== Mus musculus Serpina1d (Alpha-1-antitrypsin 1-4) ==

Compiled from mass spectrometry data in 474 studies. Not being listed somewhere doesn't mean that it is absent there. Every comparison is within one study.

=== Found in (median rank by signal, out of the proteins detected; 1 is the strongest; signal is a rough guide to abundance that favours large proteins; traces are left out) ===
* brain interstitial fluid — #3 of 510 (1 study)
* adipose tissue — #19 of 6500 (1 study)
* peritoneal fluid — #3 of 160 (1 study)
* efferent mesenteric lymph — #6 of 350 (1 study)
* afferent mesenteric lymph — #6 of 330 (1 study)
* ascites — #14 of 1500 (2 studies, 13 to 14)
* subcutaneous white adipose tissue — #28 of 6100 (3 studies, 20 to 400)
* bronchoalveolar lavage fluid — #10 of 690 (4 studies, 6 to 28)
* subcutaneous adipose tissue — #32 of 6200 (2 studies, 24 to 41)
* visceral adipose tissue — #38 of 6300 (2 studies, 23 to 54)
* blood serum — #10 of 350 (7 studies, 3 to 87)
* cerebrospinal fluid — #16 of 900 (8 studies, middle half 11 to 26)
* blood plasma — #15 of 440 (19 studies, middle half 12 to 28)
* epididymal white adipose tissue — #50 of 4800 (5 studies, 20 to 2800)
* ovary — #71 of 6900 (2 studies, 67 to 75)
* saliva — #59 of 2700 (1 study)
* synovial fluid — #50 of 2000 (1 study)
* oral lavage — #17 of 200 (1 study)
* feces — #39 of 990 (1 study)
* thoracic aorta — #120 of 7900 (1 study)
* blood plasma (Mus musculus with Candida albicans) — #30 of 450 (1 study)
* peritoneal mast cells — #100 of 4700 (1 study)
* right atrium — #120 of 5500 (2 studies, 32 to 210)
* tendon — #94 of 3000 (2 studies, 62 to 120)
* left atrium — #140 of 5300 (2 studies, 47 to 220)
* right ventricle — #130 of 4800 (4 studies, 110 to 470)
* muscle — #120 of 3500 (1 study)
* skin — #110 of 2600 (4 studies, 26 to 210)
* intestine — #160 of 6000 (4 studies, 46 to 1800)
* sciatic nerve — #150 of 5500 (6 studies, 88 to 1100)
* left ventricle — #150 of 4800 (5 studies, 97 to 440)
* cecal contents (microbial community with Mus musculus) — #130 of 1800 (1 study)
* circle of Willis — #190 of 4000 (1 study)
* urine — #62 of 420 (9 studies, middle half 34 to 98)
* paw skin — #250 of 6900 (2 studies, 240 to 260)
* colonic mucus — #120 of 1500 (1 study)
* cecum — #230 of 4200 (1 study)
* heart left ventricle — #230 of 4200 (5 studies, 130 to 2400)
* brown adipose tissue — #220 of 3800 (12 studies, middle half 130 to 530)
* tibialis anterior muscle — #160 of 1900 (4 studies, 120 to 290)
* triceps brachii muscle — #160 of 2000 (1 study)
* stomach — #330 of 7700 (3 studies, 120 to 3300)
* gastrocnemius muscle — #210 of 2700 (7 studies, 100 to 390)
* lung neutrophils — #260 of 4200 (1 study)
* urinary catheter (Mus musculus with Enterococcus faecalis) — #50 of 140 (1 study)
* aorta — #230 of 2800 (6 studies, 32 to 460)
* hippocampal graft (Homo sapiens with Mus musculus) — #390 of 7600 (1 study)
* amniotic fluid — #100 of 530 (1 study)
* prostate — #260 of 3100 (2 studies, 200 to 320)
* aortic arch — #190 of 1700 (3 studies, 170 to 1500)
* testis — #440 of 5900 (7 studies, 70 to 2600)
* jejunum — #430 of 5400 (3 studies, 210 to 1900)
* cornea — #190 of 1000 (2 studies, 54 to 330)
* liver endothelial cells — #410 of 4100 (1 study)
* peripheral nerve — #360 of 2900 (1 study)
* soleus muscle — #390 of 3500 (8 studies, middle half 320 to 620)
* muscle-tendon junction — #400 of 3400 (1 study)
* gonadal white adipose tissue — #220 of 1000 (1 study)
* dorsal root ganglion — #640 of 7900 (3 studies, 490 to 660)
* skeletal muscle — #420 of 3200 (17 studies, middle half 220 to 820)
* carotid artery — #130 of 300 (1 study)
* gonadal adipose tissue — #600 of 6400 (1 study)
* liver — #500 of 4500 (95 studies, middle half 280 to 860)
* quadriceps muscle — #420 of 3100 (3 studies, 190 to 450)
* neuroblastoma tumor — #690 of 8200 (2 studies, 640 to 740)
* hepatocytes — #560 of 5300 (4 studies, 210 to 1800)
* feces (Mus musculus with microbial community) — #100 of 170 (1 study)
* lung — #610 of 5400 (20 studies, middle half 220 to 1300)
* primary hepatocytes — #610 of 4900 (2 studies, 360 to 860)
* pancreas — #750 of 7400 (2 studies, 280 to 1200)
* proximal colon — #680 of 5900 (1 study)
* heart — #520 of 3400 (36 studies, middle half 210 to 980)
* kidney — #640 of 5100 (26 studies, middle half 280 to 1400)
* cerebellum — #540 of 3600 (5 studies, 140 to 1300)
* ventral mesencephalon — #370 of 1500 (1 study)
* diaphragm — #810 of 6100 (1 study)
* distal colon — #800 of 6000 (1 study)
* splenic red pulp macrophages — #870 of 6400 (1 study)
* abscess interface (Mus musculus with Staphylococcus aureus) — #510 of 2200 (1 study)
* tear fluid — #360 of 1100 (1 study)
* cecal submucosal edema — #500 of 2100 (1 study)
* spleen — #1000 of 8100 (7 studies, 130 to 2200)
* spinal cord — #660 of 3400 (4 studies, 200 to 960)
* colon — #680 of 3500 (10 studies, middle half 440 to 890)
* ileum — #690 of 3600 (2 studies, 600 to 790)
* kidney (Mus musculus with Mouse kidney parvovirus) — #530 of 2100 (1 study)
* peritoneal exudate cells — #820 of 4700 (1 study)
* cornea (Mus musculus with Homo sapiens) — #340 of 830 (1 study)
* bone marrow — #820 of 4400 (4 studies, 32 to 940)
* extensor digitorum longus muscle — #720 of 3400 (2 studies, 660 to 780)
* thymus — #1200 of 7900 (2 studies, 800 to 1500)
* glomerulus — #860 of 4400 (2 studies, 380 to 1400)
* heart infarct border zone — #740 of 2900 (1 study)
* rectus femoris muscle — #810 of 2700 (1 study)
* thalamus — #1100 of 5200 (2 studies, 910 to 1300)
* frontal cortex — #1000 of 4200 (1 study)
* hypothalamus — #1200 of 5000 (8 studies, middle half 980 to 1600)
* kidney abscess (Mus musculus with Staphylococcus aureus) — #780 of 2100 (1 study)
* kidney cortex — #720 of 1700 (2 studies, 630 to 820)
* sublingual gland — #1100 of 3900 (1 study)
* submandibular gland — #1100 of 3900 (1 study)
* sperm — #1100 of 3800 (2 studies, 860 to 1300)
* ileum (Mus musculus with Schistosoma mansoni) — #610 of 1100 (1 study)
* peritoneal macrophages — #1600 of 6800 (1 study)
* middle cerebral artery — #620 of 1100 (1 study)
* lung tumor — #1400 of 5000 (2 studies, 600 to 2200)
* flexor digitorum brevis muscle — #800 of 1700 (1 study)
* retina — #1400 of 4500 (8 studies, middle half 1100 to 1800)
* embryo — #1500 of 5700 (1 study)
* skeletal muscle fibers — #850 of 1700 (2 studies, 510 to 1200)
* small mesenteric artery — #700 of 1100 (1 study)
* forepaw — #1300 of 3500 (1 study)
* liver-recruited macrophages — #1500 of 4600 (1 study)
* femur — #1500 of 3700 (2 studies, 91 to 2800)
* bone marrow neutrophils — #1600 of 4100 (2 studies, 470 to 2700)
* posterior presomitic mesoderm — #2100 of 7400 (1 study)
* small intestine — #2100 of 6900 (1 study)
* cortex — #1900 of 5400 (2 studies, 940 to 2900)
* colon (Mus musculus with Citrobacter rodentium) — #1800 of 4700 (1 study)
* olfactory bulb — #1500 of 2800 (1 study)
* nucleus accumbens — #2000 of 5400 (1 study)
* liver sinusoidal endothelial cells — #2300 of 6500 (1 study)
* blood myeloid cells — #2300 of 6000 (1 study)
* lineage-negative bone marrow cells — #1900 of 4000 (1 study)
* dentate gyrus granule cell layer — #1800 of 3700 (1 study)
* hippocampus — #2100 of 4800 (21 studies, middle half 1600 to 2600)
* cerebral cortex — #2500 of 6600 (9 studies, middle half 2100 to 2700)
* brain — #2400 of 5800 (23 studies, middle half 1700 to 3200)
* cortical thymic epithelial cells — #1700 of 2900 (1 study)
* alveolar macrophages — #2100 of 4000 (1 study)
* cardiomyocytes — #2500 of 5500 (1 study)
* somites — #2900 of 7500 (1 study)
* hippocampal CA pyramidal cell layer — #2100 of 3800 (1 study)
* pelvis — #2700 of 6100 (1 study)
* natural killer cells — #2400 of 4600 (1 study)
* anterior presomitic mesoderm — #3100 of 7500 (1 study)
* back skin — #2100 of 3600 (1 study)
* large intestine — #3400 of 7300 (1 study)
* forearm bone — #3200 of 6400 (1 study)
* gonadal white adipocytes — #3500 of 7600 (1 study)
* gastric epithelial cells — #2700 of 4400 (1 study)
* calvaria — #2800 of 4600 (1 study)
* embryo head — #3600 of 7400 (1 study)
* astrocytes — #3300 of 6100 (1 study)
* bone marrow monocytes — #2800 of 4100 (1 study)
* prefrontal cortex — #3400 of 5600 (2 studies, 3200 to 3500)
* leukemia stem cells — #3600 of 6100 (2 studies, 1400 to 5800)
* bone marrow inflammatory monocytes — #4300 of 6700 (1 study)
* colon epithelial cells — #5100 of 7700 (1 study)
* spinal cord macrophages — #5400 of 8400 (1 study)
* glomeruli — #6000 of 9700 (1 study)

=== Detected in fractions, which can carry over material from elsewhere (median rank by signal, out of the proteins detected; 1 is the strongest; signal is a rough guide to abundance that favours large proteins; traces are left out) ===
* blood serum, HDL — #11 of 610 (1 study)
* blood plasma, depleted of abundant proteins — #12 of 130 (2 studies, 2 to 21)
* feces, extracellular proteins (Mus musculus with microbial community) — #20 of 370 (1 study)
* blood serum, glycoprotein enrichment — #30 of 600 (1 study)
* bronchoalveolar lavage fluid, extracellular vesicles — #23 of 330 (1 study)
* lung, soluble fraction — #57 of 1900 (1 study)
* blood serum, depleted of abundant proteins — #34 of 660 (4 studies, 16 to 56)
* blood serum, VLDL — #42 of 960 (1 study)
* lung, insoluble fraction — #100 of 2000 (1 study)
* blood plasma, extracellular vesicles — #90 of 1200 (2 studies, 82 to 99)
* tail tendon, soluble fraction — #160 of 2600 (1 study)
* lung, nuclear extract — #390 of 7400 (1 study)
* skeletal muscle, cytosol — #180 of 1500 (1 study)
* liver, cytoplasm — #400 of 6600 (1 study)
* primary hepatocytes, insoluble fraction — #270 of 2200 (1 study)
* kidney, nuclear extract — #530 of 7200 (1 study)
* lung, integral membranes — #310 of 2200 (1 study)
* cerebral cortex, cytosol — #610 of 8200 (1 study)
* liver, mitochondria — #360 of 2400 (3 studies, 200 to 520)
* heart, mitochondria — #450 of 3000 (1 study)
* liver, extracellular matrix — #480 of 2800 (1 study)
* adipocytes, extracellular vesicles — #310 of 1000 (1 study)
* liver, nuclear extract — #820 of 6500 (1 study)
* hippocampus, cytosol — #910 of 7800 (1 study)
* skeletal muscle, insoluble fraction — #440 of 1800 (1 study)
* urinary bladder, integral membranes — #490 of 1800 (1 study)
* liver, nucleus — #600 of 2800 (1 study)
* skeletal muscle, soluble fraction — #690 of 3100 (1 study)
* brown adipose tissue, mitochondria — #840 of 4300 (1 study)
* gastrocnemius muscle, soluble fraction — #850 of 4300 (1 study)
* heart left ventricle, soluble fraction — #990 of 5500 (1 study)
* heart, membranes — #830 of 3800 (2 studies, 660 to 1000)
* liver, membranes — #860 of 3400 (1 study)

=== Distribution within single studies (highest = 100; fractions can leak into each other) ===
* lung 100, heart 87, skeletal muscle 65, liver 59, down to cerebellum 33
* tendon 100, skeletal muscle 40, muscle-tendon junction 14
* kidney 100, liver 88, brain 19
* subcutaneous white adipose tissue 100, heart 60, gonadal adipose tissue 54, kidney 42, down to brain 5
* sciatic nerve 100, paw skin 37, dorsal root ganglion 18, dorsal spinal cord 3

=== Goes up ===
* day 17 vs day 15 [amniotic fluid of mouse fetuses]: 3.5x (n=3)
* day 17 vs day 11 [amniotic fluid of mouse fetuses]: 5.4x (n=3)
* Apoa5 knockout vs wild type [VLDL isolated by ultracentrifugation from pooled blood plasma of fasted C57BL/6 mice]: 18x (n=4)
* malaria-associated ARDS at 7 days post-infection vs uninfected control [serum of adult male DBA/2 mice]: 1.6x (n=4)
* malaria-associated ARDS at 7 days post-infection vs uninfected control [DTT/ACN-treated serum of adult male DBA/2 mice]: 2.3x (n=4)
* malaria-associated ARDS at 9 days post-infection vs uninfected control [DTT/ACN-treated serum of adult male DBA/2 mice]: 3.7x (n=4)
* unstable plaque vs healthy plaque-free artery [carotid artery and aortic vessel segments of ApoE-/- C57BL/6J mice on a high-fat diet after tandem stenosis surgery]: 1.5x (n=8)
* treated vs untreated [distal colon of mice]: 1.9x (n=8)
* ischemia-reperfusion injury vs sham, both on control diet [kidney of male mice]: 1.8x (n=3)
* DEN-induced tumor vs saline-treated liver [mitochondria isolated from liver of adult C3H/HeJ mice]: 1.8x (n=8)
* DEN-induced tumor vs nontumor tissue of DEN-treated mice [mitochondria isolated from liver of adult C3H/HeJ mice]: 2.3x (n=9)
* long-acting glucagon analogue vs vehicle, chow diet [liver of mice]: 1.8x (n=4)
* LPS plus insulin vs saline control [lung of adult male C57BL/6 mice]: 1.7x (n=3)
* bleomycin-induced fibrosis at day 28 vs healthy day 0 [lung tissue of mice]: 1.6x (n=4)
* bleomycin vs saline, in Vcan heterozygous mice [lung tissue of mice]: 1.9x (n=3)
* bleomycin (21 days) vs PBS, in wild type [lung of adult C57BL/6J mice]: 2x (n=3)
* cerulein-induced acute pancreatitis vs sham [pancreas of mice]: 2.8x (n=6)
* treated vs untreated [proximal colon of mice]: 1.8x (n=8)
* Pkp2 conditional knockout vs control [right ventricle of mice]: 1.7x (n=5)
* 14-week-old vs 4-week-old females [sciatic nerve of C57BL/6J mice]: 1.6x (n=3)
* skin incision vs sham [skin of mice]: 2.7x (n=3)
* spinal cord injury (1 day) vs sham [spinal cord of mice]: 6.4x (n=3)
* spinal cord injury (7 days) vs sham [spinal cord of mice]: 4x (n=3)
* 4 weeks vs 1 week of age [spleen of C57BL/6J mice]: 4.1x (n=10)
* 8 weeks vs 4 weeks of age [spleen of C57BL/6J mice]: 1.8x (n=10)
* smooth muscle-specific LRP1 knockout vs wild type [superior mesenteric artery of 14-week-old mice]: quantified only in LRP1 knockout (n=4)
* corneal abrasion (18 h) vs basal, in Pax6+/+ mice [tears of adult female mice]: quantified only in Female WT abraded (n=5)
* corneal abrasion (18 h) vs basal, in Pax6+/- mutant mice [tears of adult female mice]: 24x (n=5)
* corneal abrasion (18 h) vs basal, in Pax6+/+ mice [tears of adult male mice]: quantified only in Male WT abraded (n=5)
* corneal abrasion (18 h) vs basal, in Pax6+/- mutant mice [tears of adult male mice]: 20x (n=5)

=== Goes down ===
* obese vs lean mice, SEC-isolated AdEVs [adipocyte-derived extracellular vesicles from epididymal white adipose tissue of male C57BL/6J mice, isolated by size-exclusion chromatography]: 2x (n=4)
* LPS and IL-4 (24 h) vs naive [CD19+ B cells sorted from lymph nodes of adult C57BL/6 mice]: quantified only in naive (n=3)
* Candida albicans infection vs naive, in wild-type mice [blood plasma of C57BL/6J wild-type mice]: 2x (n=6)
* yeast infection (72 h) vs naive, in wild-type mice [blood plasma of 8-week-old C57BL/6J wild-type mice]: 2x (n=6)
* 5 days after Trypanosoma brucei brucei infection vs before infection, in control Black mice [blood plasma of C57BL/6 (Black) mice]: 4.2x (n=4)
* 5 days after Trypanosoma brucei brucei infection vs before infection, in haptoglobin-knockout mice [blood plasma of haptoglobin-knockout mice]: 2.7x (n=4)
* 12 days after Trypanosoma brucei brucei infection vs before infection, in control Black mice [blood plasma of C57BL/6 (Black) mice]: 3.5x (n=3)
* 12 days after Trypanosoma brucei brucei infection vs before infection, in haptoglobin-knockout mice [blood plasma of haptoglobin-knockout mice]: 1.9x (n=3)
* 4 weeks vs 1 week of age [brain of C57BL/6J mice]: 2.7x (n=9)
* germ-free vs conventional microbiota [cecum of adult female C57BL/6J mice]: 2.5x (n=7)
* 8 weeks high-fat diet vs 8 weeks regular chow [epididymal visceral white adipose tissue of mice]: 1.8x (n=5)
* 4 weeks high-fat diet then 4 weeks chow vs 8 weeks regular chow [epididymal visceral white adipose tissue of mice]: 2.5x (n=5)
* Bud23 knockout (Mck-Cre) vs Cre-negative littermate control [hearts of 26-day-old Bud23 fl/fl mice]: 1.5x (n=3)
* Ssbp1 knockout vs control [ultrapure mitochondria isolated from hearts of 17-week-old mice]: 1.5x (n=5)
* cardiac-specific Cox10 knockout vs wild type [heart of young mice]: 1.5x (n=5)
* Ant1 knockout vs wild type [hearts of C57BL/6J mice]: 2.1x (n=3)
* wild-type Citrobacter rodentium infection vs uninfected [intestinal epithelial cells isolated from the colon of mice]: 1.5x (n=2)
* hepatocyte-specific HyD-LIR-Venus expression (Alb-Cre) vs HyD-LIR flox/flox control without Cre [livers of 5-week-old HyD-LIR flox/flox mice]: 2.1x
* Apc/Smad4 intestinal cancer cachexia vs wild-type littermates, females [liver of C57BL/6N-background mice]: 1.6x (n=2)
* Apc/Smad4 intestinal cancer cachexia vs wild-type littermates, males [liver of C57BL/6N-background mice]: 1.7x (n=2)
* HPRT1 DsiRNA lipid nanoparticles vs no lipid nanoparticles, LDLR knockout [liver of mice]: 1.7x (n=3)
* hepatocyte Tsc1 knockout with RagA GTP vs wild type [livers of adult female mice after 24 h fasting]: 1.4x (n=4)
* liver-specific Lonp1 knockout vs wild type [liver of mice]: 4.5x (n=3)
* C26 tumour-bearing cachexia vs PBS control, both vehicle-treated [liver of adult male CD2F1 mice]: 1.7x (n=4)
* partial hepatectomy vs control [liver of mice]: 1.5x (n=7)
* Adh5 knockout vs wild type, both bleomycin-treated [lung of adult C57BL/6J mice]: 1.7x (n=3)
* 4F mini-oocytes (day 21) vs in vivo fully grown oocytes [oocyte-like cells (mini-oocytes) induced in culture from mouse embryonic stem cells vs fully grown oocytes collected from ovaries of mice]: quantified only in In vivo oocytes (n=3)
* 8F mini-oocytes (day 21) vs in vivo fully grown oocytes [oocyte-like cells (mini-oocytes) induced in culture from mouse embryonic stem cells vs fully grown oocytes collected from ovaries of mice]: quantified only in In vivo oocytes (n=3)
* 24 h 2D culture of primary hepatocytes vs whole liver [primary hepatocytes isolated from liver of adult male C57BL/6NTac mice and 2D-cultured vs liver of adult male C57BL/6NTac mice]: 4.3x (n=8)
* CAG-TFAM overexpression vs control [skeletal muscle of C57BL/6N mice]: 4.3x (n=4)
* 5% protein vs 20% protein diet, both high-carbohydrate, wild type [white adipose tissue of mice]: 2.4x (n=4)

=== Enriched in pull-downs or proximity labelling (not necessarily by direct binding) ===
* anti-α5 IP vs anti-Gria2/3 control IP [immunoprecipitates from mouse hippocampus extract]: 2.3x (n=4)

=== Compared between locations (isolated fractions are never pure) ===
* dorsal spinal cord vs dorsal root ganglia [Mus musculus]: 6.6x lower (n=6)
* kidney vs brain [Mus musculus]: 5.1x higher (n=2)
* kidney vs liver, ZT4 [Mus musculus nuclear extract]: 1.7x higher (n=3)
* kidney vs liver, ZT10 [Mus musculus nuclear extract]: 2.3x lower (n=3)
* pericentric heterochromatin vs whole nuclei, liver [Mus musculus liver]: 56x lower (n=3)
* liver vs brain [Mus musculus]: 4.5x higher (n=2)
* lung vs liver, ZT7 [Mus musculus nuclear extract]: 3.4x higher (n=3)
* sorted mast cells vs total peritoneal exudate cells [Mus musculus]: 14x higher (n=6)
* epithelial cell-enriched fraction vs whole jejunum tissue [Mus musculus]: 2.9x lower (n=9)
* tendon vs central muscle [soleus muscle of mice, dissected into parts]: 2.4x higher (n=4)
* tendon vs muscle-tendon junction [soleus muscle of mice, dissected into parts]: 5.9x higher (n=4)